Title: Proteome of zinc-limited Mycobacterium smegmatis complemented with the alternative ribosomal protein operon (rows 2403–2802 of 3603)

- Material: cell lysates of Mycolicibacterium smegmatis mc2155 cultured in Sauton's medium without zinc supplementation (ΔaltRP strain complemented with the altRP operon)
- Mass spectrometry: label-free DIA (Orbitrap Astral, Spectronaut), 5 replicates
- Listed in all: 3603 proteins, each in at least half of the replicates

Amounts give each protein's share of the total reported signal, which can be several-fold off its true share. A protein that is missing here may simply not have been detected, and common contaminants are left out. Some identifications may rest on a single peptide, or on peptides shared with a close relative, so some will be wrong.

Rank	Gene name	Name	Share (ppm)	Detected in
2403	MSMEG_0946	NAD dependent epimerase/dehydratase family protein	20	5/5
2404	MSMEG_2106	Transcriptional regulator	20	5/5
2405	MSMEG_2480	Transcriptional regulator, GntR family protein, putative	20	5/5
2406	MSMEG_4518	Alpha-helical coiled-coil protein	20	5/5
2407	mtnP	S-methyl-5'-thioadenosine phosphorylase	20	5/5
2408	MSMEG_2820	Uncharacterized protein	20	5/5
2409	MSMEG_0982	Immunogenic protein	20	5/5
2410	MSMEG_6923	TIGR03084 family protein	20	4/5
2411	ggt	Glutathione hydrolase proenzyme	20	5/5
2412	MSMEG_2546	Transcriptional Regulator, GntR family protein	20	5/5
2413	MSMEG_1689	3-oxoacyl-[acyl-carrier-protein] reductase	20	5/5
2414	MSMEG_1837	Secreted protein	20	5/5
2415	MSMEG_5913	Dioxygenase	20	5/5
2416	MSMEG_5722	Uncharacterized protein	20	5/5
2417	ccsB	Cytochrome c-type biogenesis protein CcsB	20	5/5
2418	MSMEG_6025	HNH nuclease domain-containing protein	20	5/5
2419	MSMEG_5723	Endoribonuclease L-psp family protein	20	5/5
2420	MSMEG_0078	ESX-1 secretion-associated protein EspA/EspE-like domain-containing protein	20	5/5
2421	MSMEG_6198	DNA-binding protein, putative	20	5/5
2422	MSMEG_0833	Fis family transcriptional regulator	20	5/5
2423	MSMEG_3665	TrkA domain protein	20	5/5
2424	MSMEG_6786	Bacterial bifunctional deaminase-reductase C-terminal domain-containing protein	20	5/5
2425	oppD	ABC transporter, ATP-binding protein OppD	20	5/5
2426	cobG	Precorrin-3B synthase	20	5/5
2427	MSMEG_3882	Glyoxalase family protein	20	5/5
2428	MSMEG_1903	Caib/baif family protein	20	5/5
2429	MSMEG_5514	Lipoprotein LpqN	20	5/5
2430	MSMEG_1066	EndoIII-related endonuclease	20	5/5
2431	MSMEG_1963	Transcriptional regulatory protein	20	5/5
2432	MSMEG_0883	Amidohydrolase family protein	20	5/5
2433	MSMEG_5376	Peptidase	20	4/5
2434	mmpS4	MmpS4	20	5/5
2435	MSMEG_5031	Type-5 uracil-DNA glycosylase	20	5/5
2436	MSMEG_2696	Conserved membrane alanine rich protein	20	5/5
2437	MSMEG_5522	Transcriptional Regulator, TetR family protein	20	5/5
2438	MSMEG_4544	Methyltransferase small domain superfamily protein	20	5/5
2439	tatB	Sec-independent protein translocase protein TatB	20	5/5
2440	MSMEG_0007	DUF3566 domain-containing protein	20	5/5
2441	MSMEG_6663	C5-O-methyltransferase	20	5/5
2442	MSMEG_0894	Dihydrodipicolinate reductase	19	5/5
2443	ssuD	Nitrilotriacetate monooxygenase component A	19	4/5
2444	MSMEG_0724	IS1137, transposase orfA	19	5/5
2445	MSMEG_6791	3-hydroxybutyryl-CoA dehydrogenase	19	5/5
2446	MSMEG_6572	Methyltransferase	19	5/5
2447	MSMEG_4567	Transglutaminase-like domain-containing protein	19	4/5
2448	MSMEG_1889	Ribosome small subunit-dependent GTPase RsgA	19	5/5
2449	MSMEG_3543	Soluble secreted antigen MPT53	19	5/5
2450	MSMEG_4776	Glyoxalase/bleomycin resistance protein/dioxygenase	19	4/5
2451	MSMEG_5523	Peptidase	19	5/5
2452	MSMEG_0004	UPF0232 protein MSMEG_0004/MSMEI_0006	19	5/5
2453	MSMEG_3657	Succinate dehydrogenase	19	4/5
2454	MSMEG_4280	Short chain dehydrogenase	19	5/5
2455	MSMEG_3995	Putative hydrolase MSMEG_3995/MSMEI_3903	19	5/5
2456	MSMEG_0730	Oleandomycin glycosyltransferase	19	4/5
2457	MSMEG_0538	Regulatory protein, MarR	19	5/5
2458	MSMEG_1765	Restriction endonuclease family protein	19	5/5
2459	MSMEG_6665	Integral membrane protein	19	5/5
2460	MSMEG_6409	Acyltransferase family protein	19	5/5
2461	MSMEG_3476	Peptidase, M48 family protein	19	5/5
2462	aftA	Galactan 5-O-arabinofuranosyltransferase	19	5/5
2463	MSMEG_0098	Methyltransferase	19	5/5
2464	folE	GTP cyclohydrolase 1	19	5/5
2465	tilS	tRNA(Ile)-lysidine synthase	19	5/5
2466	MSMEG_0967	Peptidase	19	5/5
2467	MSMEG_3783	Acyl-CoA dehydrogenase	19	5/5
2468	MSMEG_3013	Transcriptional regulator family protein	19	4/5
2469	MSMEG_5306	Transcriptional regulatory protein	19	5/5
2470	MSMEG_2121	Multiphosphoryl transfer protein (MTP)	19	5/5
2471	MSMEG_3528	ErfK/YbiS/YcfS/YnhG family protein	19	5/5
2472	MSMEG_3157	TVP38/TMEM64 family membrane protein	19	3/5
2473	MSMEG_4085	Nitrilotriacetate monooxygenase component A	19	5/5
2474	MSMEG_3459	Transmembrane protein	19	5/5
2475	MSMEG_5679	DNA-binding protein	19	5/5
2476	MSMEG_0775	Metallo-beta-lactamase superfamily protein	19	5/5
2477	MSMEG_3952	Uncharacterized protein	19	5/5
2478	MSMEG_5768	HTH tetR-type domain-containing protein	19	4/5
2479	MSMEG_2957	Mycothiol-dependent maleylpyruvate isomerase metal-binding domain-containing protein	19	5/5
2480	MSMEG_6803	Ribose transport system permease protein RbsC	19	5/5
2481	pcaB	3-carboxy-cis,cis-muconate cycloisomerase	19	5/5
2482	MSMEG_1314	SseB protein N-terminal domain-containing protein	19	5/5
2483	MSMEG_4479	Secreted protein	19	4/5
2484	MSMEG_6645	2-methylcitrate dehydratase 2	19	5/5
2485	MSMEG_2926	Glycine betaine/carnitine/choline transport ATP-binding protein opuCA	19	5/5
2486	MSMEG_2902	Hydrolase, putative	19	5/5
2487	MSMEG_4486	Transcriptional regulator, ArsR family protein	19	5/5
2488	MSMEG_4113	Acyl-CoA dehydrogenase	19	5/5
2489	MSMEG_3551	Linalool 8-monooxygenase	19	5/5
2490	MSMEG_0753	DUF4878 domain-containing protein	18	5/5
2491	MSMEG_3372	Transcriptional regulator, ArsR family protein	18	5/5
2492	MSMEG_6006	Integral membrane protein	18	5/5
2493	MSMEG_4353	Secreted protein	18	5/5
2494	MSMEG_1244	AAA+ ATPase domain-containing protein	18	5/5
2495	MSMEG_5714	Short-chain dehydrogenase/reductase SDR	18	4/5
2496	MSMEG_1658	Ribonuclease, putative	18	5/5
2497	MSMEG_1068	Regulatory protein	18	5/5
2498	MSMEG_2647	Metallophosphoesterase	18	4/5
2499	MSMEG_5829	Dyp-type peroxidase	18	5/5
2500	secE	Protein translocase subunit SecE	18	5/5
2501	fasR	HTH-type transcriptional activator FasR	18	5/5
2502	MSMEG_1979	Antibiotic biosynthesis monooxygenase	18	5/5
2503	MSMEG_2849	Transcriptional regulatory protein	18	5/5
2504	ttfA	Trehalose monomycolate transport factor A	18	5/5
2505	MSMEG_0048	Pyridoxamine 5'-phosphate oxidase family protein	18	5/5
2506	MSMEG_3312	Hemerythrin HHE cation binding domain subfamily protein, putative	18	5/5
2507	relA	GTP pyrophosphokinase	18	5/5
2508	MSMEG_6150	4-carboxymuconolactone decarboxylase	18	5/5
2509	MSMEG_0540	Transcriptional regulator, putative	18	5/5
2510	MSMEG_1707	Phosphatase YfbT	18	5/5
2511	MSMEG_0338	Acyl-CoA dehydrogenase fadE12	18	5/5
2512	MSMEG_2196	Sensory box/response regulator	18	5/5
2513	MSMEG_6226	Transcriptional regulator, PadR family protein domain protein	18	5/5
2514	MSMEG_5843	DUF1707 domain-containing protein	18	5/5
2515	MSMEG_5090	Uncharacterized protein	18	5/5
2516	psd	Phosphatidylserine decarboxylase proenzyme	18	5/5
2517	MSMEG_5760	GntR-family protein regulator	18	5/5
2518	MSMEG_2128	Lysine N-acyltransferase MbtK	18	4/5
2519	MSMEG_4833	Acyl-CoA dehydrogenase	18	5/5
2520	MSMEG_6538	3-oxoacyl-[acyl-carrier-protein] reductase MabA	18	5/5
2521	MSMEG_4040	Nitroreductase	18	5/5
2522	MSMEG_5059	ABC transporter, permease protein SugB	18	5/5
2523	MSMEG_1639	Peroxiredoxin	18	3/5
2524	MSMEG_2046	GlcNAc-PI de-N-acetylase family protein	18	5/5
2525	MSMEG_6604	Transcriptional regulator, TetR family protein	18	5/5
2526	MSMEG_1901	DNA-binding HTH domain containing protein, putative	18	5/5
2527	MSMEG_6106	Epoxide hydrolase	18	5/5
2528	MSMEG_3014	MmcQ/YjbR family DNA-binding protein	18	5/5
2529	MSMEG_0240	Transcriptional regulator	18	5/5
2530	MSMEG_3862	FxsA cytoplasmic membrane protein	18	5/5
2531	MSMEG_0553	Probable sugar ABC transporter, substrate-binding protein, putative	17	4/5
2532	MSMEG_4042	Transcriptional regulator, GntR family protein	17	4/5
2533	MSMEG_0686	Oxidoreductase	17	4/5
2534	MSMEG_5005	LprC protein	17	5/5
2535	MSMEG_6678	Uncharacterized protein	17	5/5
2536	MSMEG_0938	DUF3109 family protein	17	5/5
2537	MSMEG_4041	Hydroxyquinol 1,2-dioxygenase	17	5/5
2538	MSMEG_5186	HicB family protein	17	5/5
2539	MSMEG_0257	Acyl-CoA synthase	17	5/5
2540	MSMEG_3415	MarR-family protein regulatory protein	17	5/5
2541	MSMEG_0572	Sulfur reduction protein DsrE	17	4/5
2542	MSMEG_6275	DNA polymerase III subunit epsilon	17	5/5
2543	MSMEG_6804	Sugar ABC transporter substrate-binding protein	17	5/5
2544	MSMEG_0788	Conserved membrane protein	17	5/5
2545	MSMEG_6184	Hydrolase, alpha/beta fold family protein	17	5/5
2546	MSMEG_0290	Diacylglycerol O-acyltransferase	17	5/5
2547	MSMEG_3694	Feruloyl-CoA synthetase	17	5/5
2548	MSMEG_1110	Probable conserved transmembrane protein	17	5/5
2549	eccCb1	ESX-1 secretion system protein EccCb1	17	5/5
2550	MSMEG_2116	PTS system, glucose-specific IIBC component	17	5/5
2551	MSMEG_1418	RNA polymerase ECF-type sigma factor	17	4/5
2552	MSMEG_4138	Aliphatic nitrilase	17	5/5
2553	MSMEG_4651	AP endonuclease, family protein 2	17	4/5
2554	MSMEG_1861	Uncharacterized protein	17	5/5
2555	MSMEG_5275	Permease of the major facilitator superfamily protein	17	5/5
2556	MSMEG_0260	DNA-binding protein	17	5/5
2557	MSMEG_5308	Seven-bladed beta-propeller protein MSMEG_5308	17	4/5
2558	bioF	8-amino-7-oxononanoate synthase	17	5/5
2559	MSMEG_6480	Transcriptional regulatory protein	17	5/5
2560	MSMEG_5887	Intersectin-EH binding protein Ibp1	17	4/5
2561	MSMEG_4599	Secreted protein	17	4/5
2562	MSMEG_6058	Cadmium transporting P-type ATPase	17	5/5
2563	MSMEG_1112	Aconitate hydratase, putative	17	5/5
2564	MSMEG_3638	CBS domain protein	17	4/5
2565	MSMEG_3236	ABC-type amino acid transport system, permease component	17	4/5
2566	MSMEG_4385	ABC transporter oligopeptide binding protein	17	5/5
2567	MSMEG_0796	ABC transporter integral membrane subunit	17	4/5
2568	MSMEG_2493	Aminotransferase, class I and II family protein	17	5/5
2569	MSMEG_0901	DUF779 domain-containing protein	17	5/5
2570	MSMEG_5877	Uncharacterized protein	17	4/5
2571	MSMEG_3213	site-specific DNA-methyltransferase (adenine-specific)	17	5/5
2572	MSMEG_6253	Fur family protein transcriptional regulator	17	5/5
2573	MSMEG_5699	ThiS family protein	17	5/5
2574	MSMEG_2248	Two-component system sensor kinase	17	5/5
2575	MSMEG_1995	Transcriptional regulator MdcY family protein	17	5/5
2576	MSMEG_4332	Glycerol-3-phosphate dehydrogenase	17	5/5
2577	MSMEG_4112	Cyclohexanecarboxylate-CoA ligase	17	5/5
2578	MSMEG_3018	Transglutaminase domain protein	17	5/5
2579	MSMEG_0884	Glyoxalase family protein	17	4/5
2580	MSMEG_2376	Uncharacterized protein	17	5/5
2581	MSMEG_6542	B12 binding domain protein	17	4/5
2582	MSMEG_1196	SNF2 domain protein	17	5/5
2583	MSMEG_4322	Lipoprotein	16	5/5
2584	MSMEG_2149	DUF4265 domain-containing protein	16	5/5
2585	recR	Recombination protein RecR	16	5/5
2586	MSMEG_1942	Integral membrane protein	16	5/5
2587	MSMEG_5475	Acetate operon repressor	16	5/5
2588	MSMEG_4884	Uncharacterized protein	16	4/5
2589	MSMEG_5583	HNH endonuclease	16	5/5
2590	MSMEG_3677	non-specific serine/threonine protein kinase	16	5/5
2591	MSMEG_2035	Amine oxidase [flavin-containing] B	16	5/5
2592	cobD	Cobalamin biosynthesis protein CobD	16	5/5
2593	MSMEG_4165	[NAD+] benzaldehyde dehydrogenase	16	5/5
2594	MSMEG_4832	Acyl-CoA dehydrogenase	16	5/5
2595	MSMEG_5956	NAD dependent epimerase/dehydratase family protein	16	5/5
2596	MSMEG_4507	Transcription regulator of the Arc/MetJ class	16	5/5
2597	MSMEG_3819	Uncharacterized protein	16	5/5
2598	MSMEG_5689	DUF2530 domain-containing protein	16	4/5
2599	MSMEG_2550	Glyoxylate reductase	16	5/5
2600	MSMEG_5719	Oxidoreductase	16	5/5
2601	MSMEG_2405	MarR-family protein transcriptional regulator	16	3/5
2602	ipdE2	Acyl-CoA dehydrogenase IpdE2	16	5/5
2603	MSMEG_5632	3-oxoacyl-[acyl-carrier-protein] reductase MabA	16	4/5
2604	MSMEG_3766	Uncharacterized protein	16	5/5
2605	MSMEG_5897	Virulence factor mce family protein	16	5/5
2606	MSMEG_1026	Acetyltransferase	16	5/5
2607	MSMEG_6036	Biphenyl-2,3-diol 1,2-dioxygenase	16	5/5
2608	MSMEG_5858	3-oxoacyl-[acyl-carrier-protein] reductase	16	5/5
2609	MSMEG_6581	Oxidoreductase, short chain dehydrogenase/reductase family protein	16	5/5
2610	MSMEG_6414	Septum formation-related domain-containing protein	16	5/5
2611	eltD	Erythritol/L-threitol dehydrogenase	16	5/5
2612	MSMEG_4968	Two-component system sensor kinase	16	5/5
2613	MSMEG_4502	Ribosomal RNA small subunit methyltransferase E	16	5/5
2614	MSMEG_0806	Hydrolase	16	5/5
2615	MSMEG_2726	Glutamate permease	15	5/5
2616	hypB	Hydrogenase accessory protein HypB	15	5/5
2617	ipdE1	Acyl-CoA dehydrogenase IpdE1	15	5/5
2618	MSMEG_4366	non-specific serine/threonine protein kinase	15	5/5
2619	MSMEG_6266	nitrile hydratase	15	5/5
2620	MSMEG_5316	Glutamine ABC transporter, ATP-binding protein	15	5/5
2621	MSMEG_3332	Transcriptional regulator, TetR family protein	15	4/5
2622	MSMEG_0549	ABC transporter, permease protein	15	4/5
2623	MSMEG_1904	Acyl-CoA dehydrogenase	15	5/5
2624	MSMEG_1650	Methyltransferase type 11	15	4/5
2625	MSMEG_1158	5-oxovalerate dehydrogenase	15	5/5
2626	MSMEG_1646	Ribosomal RNA adenine dimethylase family protein	15	5/5
2627	MSMEG_3817	DUF402 domain-containing protein	15	5/5
2628	MSMEG_2898	Transcriptional regulator, TetR family protein	15	4/5
2629	MSMEG_0180	HTH-type transcriptional regulator	15	5/5
2630	MSMEG_2153	Transcriptional regulator, TetR family protein	15	3/5
2631	MSMEG_0717	Aldose 1-epimerase subfamily protein	15	5/5
2632	MSMEG_6407	Cof-like hydrolase	15	5/5
2633	echA19	Enoyl-CoA hydratase EchA19	15	5/5
2634	MSMEG_1268	Nudix hydrolase	15	5/5
2635	MSMEG_2929	Acyl-coenzyme A thioesterase THEM4	15	5/5
2636	MSMEG_4658	Sugar ABC transporter substrate-binding protein	15	5/5
2637	MSMEG_6742	Zinc finger CGNR domain-containing protein	15	4/5
2638	MSMEG_1854	Valosin containing protein-1	15	5/5
2639	MSMEG_5584	Short chain dehydrogenase	15	5/5
2640	MSMEG_1758	Uncharacterized protein	15	5/5
2641	MSMEG_6396	Antigen 85-C	15	4/5
2642	MSMEG_2761	Secreted alanine rich protein	15	5/5
2643	MSMEG_2626	YlxR domain-containing protein	15	5/5
2644	MSMEG_6817	RNA polymerase sigma factor, sigma-70 family protein	15	5/5
2645	MSMEG_1624	Universal stress protein family protein	15	5/5
2646	MSMEG_5241	GAF family protein	15	5/5
2647	MSMEG_2224	Acetyl-CoA C-acyltransferase	15	5/5
2648	MSMEG_5678	Glyoxalase/bleomycin resistance protein/dioxygenase	15	5/5
2649	MSMEG_6087	beta-lactamase	15	5/5
2650	MSMEG_6921	UPF0301 protein MSMEG_6921/MSMEI_6732	15	5/5
2651	MSMEG_1944	Membrane protein	15	5/5
2652	MSMEG_0932	ROK family protein	15	5/5
2653	modA	Molybdate ABC transporter, periplasmic molybdate-binding protein	15	5/5
2654	MSMEG_5816	DoxX family protein	15	5/5
2655	MSMEG_0484	Formamidase	15	5/5
2656	MSMEG_4913	LpqM protein	15	4/5
2657	MSMEG_2949	Carbon-monoxide dehydrogenase	15	5/5
2658	MSMEG_2942	Glyoxalase/bleomycin resistance protein/dioxygenase superfamily protein	15	5/5
2659	MSMEG_1336	nitric oxide dioxygenase	15	5/5
2660	MSMEG_3495	MmpS5 protein	15	5/5
2661	cydB	Cytochrome D ubiquinol oxidase, subunit II	15	5/5
2662	MSMEG_5201	Regulatory protein GntR, HTH	15	5/5
2663	MSMEG_3083	Nucleoside-diphosphate sugar epimerase	15	5/5
2664	MSMEG_6899	Transmembrane protein	15	5/5
2665	MSMEG_6408	Acyltransferase family protein	15	5/5
2666	MSMEG_3114	Photosystem I assembly BtpA	15	5/5
2667	MSMEG_4975	Flavin-nucleotide-binding protein	15	5/5
2668	MSMEG_4245	3'-5' exoribonuclease	14	4/5
2669	MSMEG_6677	Transcriptional regulator, LysR family protein	14	5/5
2670	MSMEG_2105	ATP dependent DNA ligase	14	5/5
2671	MSMEG_1153	FAD dependent oxidoreductase	14	4/5
2672	MSMEG_5493	Acetyl-/propionyl-coenzyme A carboxylase alpha chain	14	5/5
2673	MSMEG_6354	Serine esterase, cutinase family protein	14	5/5
2674	MSMEG_2456	5,10-methylenetetrahydromethanopterin reductase	14	5/5
2675	MSMEG_1017	Glutaredoxin-like protein NrdH	14	3/5
2676	MSMEG_6724	ABC-type cobalt transport system	14	4/5
2677	pgsA	CDP-diacylglycerol--glycerol-3-phosphate 3-phosphatidyltransferase	14	5/5
2678	rsfS	Ribosomal silencing factor RsfS	14	5/5
2679	MSMEG_0448	HTH-type transcriptional regulator SarZ	14	5/5
2680	rsmG	Ribosomal RNA small subunit methyltransferase G	14	5/5
2681	MSMEG_2353	Secreted protein	14	5/5
2682	MSMEG_2042	Phosphotransferase enzyme family protein	14	5/5
2683	MSMEG_6627	Nitroreductase family protein	14	5/5
2684	MSMEG_2110	DUF2993 domain-containing protein	14	5/5
2685	MSMEG_3605	Sorbitol dehydrogenase	14	4/5
2686	MSMEG_0465	Transcriptional regulator, TetR family protein	14	5/5
2687	MSMEG_0096	Peroxisomal hydratase-dehydrogenase-epimerase	14	5/5
2688	MSMEG_4924	Adenylate cyclase, family protein 3	14	5/5
2689	MSMEG_2988	Carbon-nitrogen hydrolase family protein	14	4/5
2690	MSMEG_3850	Alkanesulfonate monooxygenase family protein	14	5/5
2691	MSMEG_5927	Uncharacterized protein	14	5/5
2692	MSMEG_0225	MmpL4 protein	14	5/5
2693	MSMEG_0443	Hydrolase, carbon-nitrogen family protein	14	5/5
2694	MSMEG_3852	Aliphatic sulfonate binding protein	14	5/5
2695	MSMEG_3891	Hydrolase	14	5/5
2696	MSMEG_2554	Phosphotransferase enzyme family protein	14	5/5
2697	MSMEG_5410	Radical SAM domain protein	14	3/5
2698	MSMEG_1289	HTH cro/C1-type domain-containing protein	14	5/5
2699	MSMEG_4834	L-carnitine dehydratase/bile acid-inducible protein F	14	5/5
2700	MSMEG_2188	Integral membrane protein	14	5/5
2701	MSMEG_4118	Acyl-CoA dehydrogenase	14	5/5
2702	MSMEG_0256	Cullin, a subunit of E3 ubiquitin ligase	14	5/5
2703	MSMEG_0436	Allophanate hydrolase subunit 1	14	5/5
2704	MSMEG_1941	DNA 3'-5' helicase	14	5/5
2705	MSMEG_4057	Transcriptional regulator, GntR family protein	14	5/5
2706	MSMEG_3019	Zinc-ribbon domain-containing protein	14	5/5
2707	nadB	L-aspartate oxidase	14	4/5
2708	MSMEG_2490	Decarboxylase	14	4/5
2709	patA	Phosphatidylinositol mannoside acyltransferase	14	5/5
2710	oppC	ABC transporter, permease protein OppC	14	5/5
2711	MSMEG_0962	TetR-family protein transcriptional regulator	14	5/5
2712	MSMEG_0301	Oxidoreductase, FAD-binding	14	5/5
2713	MSMEG_0104	Transcriptional regulator, LysR family protein	14	5/5
2714	MSMEG_0236	Conserved transmembrane protein	14	5/5
2715	MSMEG_1824	Transcriptional regulator, LytR family protein	14	5/5
2716	MSMEG_3945	Universal stress protein family protein	14	5/5
2717	MSMEG_5169	DUF5302 domain-containing protein	14	5/5
2718	MSMEG_0663	TetR-family protein transcriptional regulator	14	5/5
2719	MSMEG_5212	Secreted protein	14	4/5
2720	MSMEG_5859	Aldehyde dehydrogenase (NAD) family protein	14	5/5
2721	MSMEG_5875	Uncharacterized protein	13	4/5
2722	MSMEG_0067	CobQ/CobB/MinD/ParA nucleotide binding domain-containing protein	13	5/5
2723	hypC	Hydrogenase assembly chaperone HypC/HupF	13	4/5
2724	MSMEG_3655	ABC transporter, permease/ATP-binding protein	13	5/5
2725	rhaD	Rhamnulose-1-phosphate aldolase/alcohol dehydrogenase	13	5/5
2726	MSMEG_5134	Uncharacterized protein	13	4/5
2727	MSMEG_5846	NikQ protein	13	5/5
2728	MSMEG_4324	Regulator of polyketide synthase expression	13	5/5
2729	MSMEG_0713	Transcriptional regulator, MerR family protein	13	5/5
2730	MSMEG_2155	enoyl-[acyl-carrier-protein] reductase	13	5/5
2731	MSMEG_0898	Tagatose-1,6-bisphosphate aldolase GatY	13	5/5
2732	ydiU	Protein nucleotidyltransferase YdiU	13	5/5
2733	MSMEG_1237	PASTA domain-containing protein	13	4/5
2734	MSMEG_2738	Biotin sulfoxide reductase	13	5/5
2735	thyA	Thymidylate synthase	13	3/5
2736	MSMEG_2681	Proline imino-peptidase	13	4/5
2737	MSMEG_1842	Transcriptional regulator, TetR family protein	13	5/5
2738	MSMEG_1629	Uncharacterized protein	13	4/5
2739	esxB	ESAT-6-like protein EsxB	13	5/5
2740	MSMEG_2973	Peptidyl-prolyl cis-trans isomerase	13	5/5
2741	MSMEG_6716	AP endonuclease, family protein 2	13	5/5
2742	MSMEG_0548	Chromosome replication initiation inhibitor protein	13	5/5
2743	MSMEG_6731	Transcriptional regulatory protein	13	5/5
2744	MSMEG_3801	CHAT domain-containing protein	13	5/5
2745	MSMEG_2914	L-idonate 5-dehydrogenase	13	5/5
2746	MSMEG_0764	Na+/H+ antiporter	13	5/5
2747	MSMEG_4333	Transcriptional regulator, TetR family protein	13	5/5
2748	MSMEG_1120	Nitrilase/cyanide hydratase and apolipoprotein N-acyltransferase	13	5/5
2749	ehuD	Ectoine/hydroxyectoine ABC transporter, permease protein EhuD	13	4/5
2750	MSMEG_6273	Integral membrane protein	13	5/5
2751	MSMEG_4679	Mycobacterium membrane protein	13	5/5
2752	MSMEG_6592	Short-chain dehydrogenase/reductase SDR	13	4/5
2753	MSMEG_4059	Haloacid dehalogenase, type II	13	5/5
2754	MSMEG_4811	Uncharacterized protein	13	5/5
2755	MSMEG_4667	Transcriptional regulator, LysR family protein	13	5/5
2756	MSMEG_3178	DNA-directed DNA polymerase	13	5/5
2757	MSMEG_5494	Acyl-CoA dehydrogenase fadE12	13	5/5
2758	MSMEG_5823	Conserved membrane-spanning protein	13	5/5
2759	MSMEG_2192	PAS domain-containing protein	13	5/5
2760	MSMEG_6583	Acyl-CoA:diacylglycerol acyltransferase	13	3/5
2761	MSMEG_4014	N-carbamoyl-L-amino acid amidohydrolase	13	5/5
2762	MSMEG_4249	Uncharacterized protein	13	3/5
2763	mfpA	Pentapeptide repeat protein MfpA	13	5/5
2764	MSMEG_1598	ATP-dependent transcriptional regulator	13	5/5
2765	MSMEG_5491	Acyl-CoA dehydrogenase	13	5/5
2766	MSMEG_6909	Amino acid ABC transporter, permease protein, 3-TM region, His/Glu/Gln/Arg/opine family protein	13	5/5
2767	MSMEG_2496	NAD-binding protein	13	4/5
2768	MSMEG_4034	NAD dependent epimerase/dehydratase family protein	13	5/5
2769	MSMEG_1618	Uncharacterized protein	13	5/5
2770	MSMEG_3844	Lipid-transfer protein	13	4/5
2771	MSMEG_5338	Regulatory protein, MarR	13	5/5
2772	MSMEG_0247	Secreted peptidase	13	5/5
2773	MSMEG_2259	Carbon starvation protein A	13	5/5
2774	MSMEG_1511	Oxidoreductase	12	4/5
2775	MSMEG_4473	Integral membrane protein	12	4/5
2776	MSMEG_2896	Luciferase-like domain-containing protein	12	5/5
2777	senX3	Sensor-like histidine kinase SenX3	12	5/5
2778	MSMEG_3837	Threonine/serine exporter-like N-terminal domain-containing protein	12	5/5
2779	MSMEG_6239	1,3-propanediol dehydrogenase	12	5/5
2780	MSMEG_1744	Methyltransferase type 12 domain-containing protein	12	5/5
2781	MSMEG_2087	Transporter, small conductance mechanosensitive ion channel (MscS) family protein	12	5/5
2782	MSMEG_1299	Oxidoreductase, 2OG-Fe(II) oxygenase family protein	12	4/5
2783	MSMEG_1245	Phosphoadenosine phosphosulfate reductase	12	5/5
2784	MSMEG_4720	Mycobacterium membrane protein	12	3/5
2785	MSMEG_3570	Integral membrane bound transporter domain-containing protein	12	5/5
2786	MSMEG_2025	IclR family protein transcriptional regulator	12	5/5
2787	MSMEG_1248	Protein NO VEIN C-terminal domain-containing protein	12	5/5
2788	MSMEG_4565	Oxidoreductase	12	4/5
2789	MSMEG_5043	LprE protein	12	5/5
2790	MSMEG_3015	Integral membrane protein	12	3/5
2791	MSMEG_3572	Transcriptional regulator, TetR family protein	12	5/5
2792	MSMEG_6703	N5,N10-methylenetetrahydromethanopterin reductase-related protein	12	4/5
2793	MSMEG_6594	Amino acid ABC transporter, permease protein, 3-TM region, His/Glu/Gln/Arg/opine	12	5/5
2794	MSMEG_4295	Hydrolase, alpha/beta fold family protein	12	5/5
2795	MSMEG_3991	Cyclase	12	5/5
2796	MSMEG_4569	DUF403 domain-containing protein	12	5/5
2797	MSMEG_5667	Phytoene dehydrogenase	12	5/5
2798	MSMEG_1595	Oxidoreductase	12	5/5
2799	MSMEG_1415	AsnC-family protein transcriptional regulator	12	5/5
2800	MSMEG_1550	PduH protein	12	3/5
2801	MSMEG_0852	CBS domain protein	12	5/5
2802	MSMEG_3309	tryptophan synthase	12	4/5